== Effect of cefadroxil on iE-DAP-stimulated rat NR8383 alveolar macrophages ==

NR8383 rat alveolar macrophage cells were stimulated for 24 hours with the NOD1 agonist iE-DAP, either alone or together with 10 mM cefadroxil (CDX). Cefadroxil is a cephalosporin antibiotic that is carried by the peptide transporter PEPT2 and so competes with other small peptides for uptake; it was used here to test whether blocking PEPT2 dampens the response to iE-DAP.

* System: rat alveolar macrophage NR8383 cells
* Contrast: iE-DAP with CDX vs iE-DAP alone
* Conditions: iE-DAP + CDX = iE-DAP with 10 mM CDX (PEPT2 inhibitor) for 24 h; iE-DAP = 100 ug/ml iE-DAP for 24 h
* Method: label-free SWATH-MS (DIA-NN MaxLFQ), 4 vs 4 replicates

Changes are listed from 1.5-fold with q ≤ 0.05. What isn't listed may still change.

Of 5982 proteins compared, 83 were higher and 84 lower in “iE-DAP + CDX” than in “iE-DAP”.

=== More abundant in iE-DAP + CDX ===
* Hmox1 Heme oxygenase 1	11x, 4/4 agree
* Osgin1 Oxidative stress-induced growth inhibitor 1	6.7x, 4/4 agree
* Pheta1 Sesquipedalian-1	4.4x, 4/4 agree
* Gdf15 Growth/differentiation factor 15	4.2x, 4/4 agree
* Kdm6b [histone H3]-trimethyl-L-lysine(27) demethylase	3.3x, 4/4 agree
* Fnip2 Folliculin interacting protein 2	3.2x, 4/4 agree
* Plin2 Perilipin	2.9x, 4/4 agree
* Maff MAF bZIP transcription factor F	2.8x, 4/4 agree
* Ncoa4 Nuclear receptor coactivator 4	2.7x, 4/4 agree
* Aff4 AF4/FMR2 family, member 4	2.5x, 4/4 agree
* Ripk2 Receptor-interacting serine/threonine-protein kinase 2	2.4x, 4/4 agree
* Clk1 CDC-like kinase 1	2.4x, 4/4 agree
* Nbr1 Next to BRCA1 gene 1 protein	2.4x, 4/4 agree
* Zfp36 mRNA decay activator protein ZFP36	2.4x, 3/3 agree
* Lig1 DNA ligase 1	2.3x, 4/4 agree
* Ereg Proepiregulin	2.3x, 4/4 agree
* Ifrd1 Interferon-related developmental regulator 1	2.2x, 4/4 agree
* Alas1 5-aminolevulinate synthase, non-specific, mitochondrial	2.2x, 4/4 agree
* Ell Elongation factor for RNA polymerase II	2.1x, 4/4 agree
* Lgals8 Galectin-8	2.1x, 4/4 agree
* Zfand2a AN1-type zinc finger protein 2A	2.1x, 4/4 agree
* Rps26 Small ribosomal subunit protein eS26	2.1x, 4/4 agree
* Sqstm1 Sequestosome-1	2x, 4/4 agree
* Pcf11 PCF11 cleavage and polyadenylation factor subunit	2x, 4/4 agree
* Ctnnb1 Catenin beta-1	2x, 4/4 agree
* Tnfsf9 TNF superfamily member 9	2x, 4/4 agree
* Tax1bp1 Tax1-binding protein 1 homolog	1.9x, 4/4 agree
* Mcl1 Induced myeloid leukemia cell differentiation protein Mcl-1 homolog	1.9x, 4/4 agree
* Pnpla7 Patatin-like phospholipase domain-containing protein 7	1.9x, 4/4 agree
* Lmtk2 Lemur tyrosine kinase 2	1.9x, 4/4 agree
* Il1a Interleukin-1 alpha	1.8x, 4/4 agree
* Gpat3 Glycerol-3-phosphate acyltransferase 3	1.8x, 4/4 agree
* S100a4 Protein S100-A4	1.8x, 4/4 agree
* Eaf1 ELL associated factor 1	1.8x, 3/3 agree
* Syne1 Spectrin repeat containing, nuclear envelope 1	1.8x, 4/4 agree
* Ndufb7 NADH dehydrogenase [ubiquinone] 1 beta subcomplex subunit 7	1.8x, 4/4 agree
* Tcp11l2 T-complex protein 11-like protein 2	1.8x, 4/4 agree
* Slc25a37 Mitoferrin-1	1.8x, 4/4 agree
* Appbp2 Amyloid protein-binding protein 2	1.8x, 4/4 agree
* Trim56 RING-type E3 ubiquitin transferase	1.8x, 4/4 agree
* Eps8 Epidermal growth factor receptor kinase substrate 8	1.7x, 4/4 agree
* Tmub2 Transmembrane and ubiquitin-like domain-containing protein 2	1.7x, 4/4 agree
* Tpcn2 Two pore segment channel 2	1.7x, 4/4 agree
* Slc5a3 Solute carrier family 5 member 3	1.7x, 3/3 agree
* Ttyh2 Protein tweety homolog	1.7x, 4/4 agree
* Sin3b SIN3 transcription regulator family member B	1.7x, 4/4 agree
* Dpysl4 Dihydropyrimidinase-related protein 4	1.7x, 4/4 agree
* Dsg2 Desmoglein 2	1.7x, 4/4 agree
* Traf7 TNF receptor associated factor 7	1.7x, 4/4 agree
* Imp4 U3 small nucleolar ribonucleoprotein protein IMP4	1.7x, 4/4 agree
* Atp5mk ATP synthase F(0) complex subunit k, mitochondrial	1.7x, 4/4 agree
* Rell1 RELT-like 1	1.7x, 4/4 agree
* Uap1 UDP-N-acetylglucosamine pyrophosphorylase 1	1.6x, 4/4 agree
* Sh2b2 SH2B adapter protein 2	1.6x, 4/4 agree
* ENSRNOG00000063289 ADP/ATP translocase	1.6x, 4/4 agree
* Slc20a1 Sodium-dependent phosphate transporter 1	1.6x, 4/4 agree
* Slc7a5 Large neutral amino acids transporter small subunit 1	1.6x, 4/4 agree
* Nfkbib NF-kappa-B inhibitor beta	1.6x, 4/4 agree
* Pex13 Peroxisomal membrane protein PEX13	1.6x, 4/4 agree
* Birc2 Baculoviral IAP repeat-containing 2	1.6x, 4/4 agree
* Clec2d6 C-type lectin domain family 2 member D6	1.6x, 4/4 agree
* Slc7a2 Cationic amino acid transporter 2	1.6x, 4/4 agree
* Peds1 Plasmanylethanolamine desaturase 1	1.6x, 4/4 agree
* Acox1 Peroxisomal acyl-coenzyme A oxidase 1	1.6x, 4/4 agree
* Slc7a11 Solute carrier family 7 member 11	1.6x, 4/4 agree
* Rasa4 RAS p21 protein activator 4	1.6x, 4/4 agree
* Zbtb2 Zinc finger and BTB domain containing 2	1.6x, 4/4 agree
* Cd274 CD274 molecule	1.6x, 4/4 agree
* Ugcg Ceramide glucosyltransferase	1.6x, 4/4 agree
* Flcn Folliculin	1.6x, 4/4 agree
* Slc38a2 Sodium-coupled neutral amino acid symporter 2	1.5x, 4/4 agree
* Cds2 Phosphatidate cytidylyltransferase 2	1.5x, 4/4 agree
* Ddb2 DNA damage-binding protein 2	1.5x, 4/4 agree
* Wdr53 WD repeat domain 53	1.5x, 4/4 agree
* Aacs Acetoacetyl-CoA synthetase	1.5x, 4/4 agree
* Dnaja1 DnaJ homolog subfamily A member 1	1.5x, 4/4 agree
* Erich1 Glutamate-rich 1	1.5x, 4/4 agree
* AABR07049043.1 Ribosome biogenesis protein NSA2 homolog	1.5x, 4/4 agree
* Nsa2 Ribosome biogenesis protein NSA2 homolog	1.5x, 4/4 agree
* Il36b Interleukin-1	1.5x, 4/4 agree
* Vma12 Vacuolar ATPase assembly protein VMA12	1.5x, 4/4 agree
* Aamp Angio-associated, migratory cell protein	1.5x, 4/4 agree
* Raly RALY heterogeneous nuclear ribonucleoprotein	1.5x, 4/4 agree

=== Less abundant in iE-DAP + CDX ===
* Pid1 Phosphotyrosine interaction domain containing 1	2.8x, 4/4 agree
* Csf1r Macrophage colony-stimulating factor 1 receptor	2.8x, 3/3 agree
* Txnip Thioredoxin-interacting protein	2.6x, 4/4 agree
* Il1b Interleukin-1 beta	2.6x, 4/4 agree
* Oaf Out at first protein homolog	2.4x, 3/3 agree
* Abcg1 ATP binding cassette subfamily G member 1	2.3x, 4/4 agree
* Ercc3 General transcription and DNA repair factor IIH helicase/translocase subunit XPB	2.3x, 2/2 agree
* Met Hepatocyte growth factor receptor	2.3x, 4/4 agree
* Lad1 Ladinin 1	2.3x, 4/4 agree
* Lims2 LIM and senescent cell antigen-like-containing domain protein	2.2x, 4/4 agree
* Pdcd4 Programmed cell death protein 4	2.2x, 4/4 agree
* B2m Beta-2-microglobulin	2.2x, 4/4 agree
* Csf2rb Colony stimulating factor 2 receptor subunit beta	2.1x, 4/4 agree
* Bhlhb3 Class E basic helix-loop-helix protein 41	2.1x, 4/4 agree
* Axl receptor protein-tyrosine kinase	2.1x, 4/4 agree
* Rrm1 Ribonucleoside-diphosphate reductase	2.1x, 4/4 agree
* Trim23 E3 ubiquitin-protein ligase TRIM23	2x, 4/4 agree
* Plekhf1 Pleckstrin homology domain-containing family F member 1	2x, 4/4 agree
* Jpt1 Jupiter microtubule associated homolog 1	2x, 4/4 agree
* Cst3 Cystatin-C	2x, 4/4 agree
* Ccn3 CCN family member 3	2x, 4/4 agree
* Cd151 CD151 antigen	2x, 4/4 agree
* Glul Glutamine synthetase	2x, 4/4 agree
* Ikzf1 IKAROS family zinc finger 1	1.9x, 2/2 agree
* Lcn2 Neutrophil gelatinase-associated lipocalin	1.9x, 4/4 agree
* Mnt MAX network transcriptional repressor	1.9x, 3/3 agree
* Sult1c2 Sulfotransferase 1C2	1.9x, 4/4 agree
* Jund Transcription factor JunD	1.9x, 4/4 agree
* Sptbn1 Spectrin beta chain	1.9x, 4/4 agree
* Ccdc80 Coiled-coil domain-containing protein 80	1.9x, 4/4 agree
* Sptan1 Spectrin alpha chain, non-erythrocytic 1	1.9x, 4/4 agree
* Rps21 Small ribosomal subunit protein eS21	1.9x, 4/4 agree
* ENSRNOG00000068856 Glyceraldehyde 3-phosphate dehydrogenase catalytic domain-containing protein	1.9x, 4/4 agree
* Mx1 Interferon-induced GTP-binding protein Mx1	1.9x, 4/4 agree
* Clec2d11 C-type lectin domain family 2 member D11	1.8x, 4/4 agree
* App Amyloid-beta precursor protein	1.8x, 4/4 agree
* Triobp TRIO and F-actin binding protein	1.8x, 4/4 agree
* Stat2 Signal transducer and activator of transcription	1.8x, 4/4 agree
* Lpl Lipoprotein lipase	1.8x, 4/4 agree
* Lrg1 Leucine-rich alpha-2-glycoprotein 1	1.7x, 4/4 agree
* Qsox1 Sulfhydryl oxidase 1	1.7x, 4/4 agree
* Nrcam Neuronal cell adhesion molecule	1.7x, 4/4 agree
* LOC103690609 NADH dehydrogenase [ubiquinone] 1 beta subcomplex subunit 3	1.7x, 4/4 agree
* Egr2 E3 SUMO-protein ligase EGR2	1.7x, 3/3 agree
* Lcmt2 tRNA wybutosine-synthesizing protein 4	1.7x, 4/4 agree
* Prg4 Proteoglycan 4	1.7x, 4/4 agree
* Casp7 Caspase 7	1.7x, 4/4 agree
* Nosip Nitric oxide synthase-interacting protein	1.7x, 4/4 agree
* Cnn2 Calponin	1.7x, 4/4 agree
* Inhba Inhibin beta A chain	1.7x, 4/4 agree
* ENSRNOG00000069813 Guanine nucleotide-binding protein G(I)/G(S)/G(T) subunit beta-1	1.7x, 4/4 agree
* Nos2 Nitric oxide synthase, inducible	1.7x, 4/4 agree
* Tomm22 Mitochondrial import receptor subunit TOM22 homolog	1.7x, 4/4 agree
* Cox5b Cytochrome c oxidase subunit 5B, mitochondrial	1.7x, 4/4 agree
* Gtf3c1 General transcription factor 3C polypeptide 1	1.7x, 4/4 agree
* Clstn1 Calsyntenin-1	1.7x, 3/3 agree
* Pnpla2 Patatin-like phospholipase domain-containing protein 2	1.6x, 4/4 agree
* Epm2aip1 EPM2A interacting protein 1	1.6x, 4/4 agree
* Irf2bp2 Interferon regulatory factor 2 binding protein 2	1.6x, 4/4 agree
* O55006 Protein RoBo-1	1.6x, 4/4 agree
* Fbxl15 F-box/LRR-repeat protein 15	1.6x, 4/4 agree
* Tepsin AP-4 complex accessory subunit Tepsin	1.6x, 4/4 agree
* Zfp36l2 mRNA decay activator protein ZFP36	1.6x, 4/4 agree
* Tab2 TGF-beta-activated kinase 1 and MAP3K7-binding protein 2	1.6x, 4/4 agree
* Aplp2 Amyloid beta precursor like protein 2	1.6x, 4/4 agree
* Prepl Prolyl endopeptidase-like	1.6x, 4/4 agree
* Rap2c Ras-related protein Rap-2	1.6x, 4/4 agree
* Trim47 Tripartite motif-containing 47	1.6x, 4/4 agree
* Cd14 Monocyte differentiation antigen CD14	1.6x, 4/4 agree
* Spsb2 SPRY domain-containing SOCS box protein 2	1.6x, 4/4 agree
* Il18 Interleukin-18	1.6x, 4/4 agree
* Klhl22 Kelch-like protein 22	1.5x, 4/4 agree
* Tubb2b Tubulin beta-2B chain	1.5x, 4/4 agree
* Filip1l Filamin A interacting protein 1-like	1.5x, 4/4 agree
* Plxnd1 Plexin D1	1.5x, 4/4 agree
* Mlf2 Myeloid leukemia factor 2	1.5x, 4/4 agree
* 6430548M08Rikl Similar to RIKEN cDNA 6430548M08	1.5x, 4/4 agree
* Itm2b Integral membrane protein 2B	1.5x, 4/4 agree

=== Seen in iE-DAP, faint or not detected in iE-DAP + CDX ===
* Nfya Nuclear transcription factor Y subunit alpha	4/4 replicates
* Itm2c Integral membrane protein 2C	4/4 replicates
* Thap11 THAP domain containing 11	4/4 replicates
* Ccnd1 G1/S-specific cyclin-D1	4/4 replicates
* Klf13 Kruppel-like factor 13	4/4 replicates
* LOC100362724 Similar to human chromosome 3 open reading frame 38	4/4 replicates

The largest increases include heme oxygenase 1, OSGIN1 and GDF15; together with MAFF, sequestosome-1 and NBR1 they form a set characteristic of an oxidative or electrophilic stress (NRF2-type) response. Glycylsarcosine, another PEPT2 competitor, did not produce these changes in the same study, so they are best read as effects of cefadroxil itself rather than of PEPT2 blockade. Some iE-DAP-induced proteins, such as lipocalin-2, IL-1 beta and CCN3, are lower with cefadroxil, while some proteins that iE-DAP lowers, such as CSF1R and PDCD4, drop further.